## Diphthamide

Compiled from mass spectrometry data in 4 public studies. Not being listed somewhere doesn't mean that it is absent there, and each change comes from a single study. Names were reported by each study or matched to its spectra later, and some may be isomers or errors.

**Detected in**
- larva (Danio rerio) [1 study]
- HOG cells (Homo sapiens) [1 study]
- neutrophils (Homo sapiens) [1 study]
- adult female worms (Schistosoma mansoni) [1 study]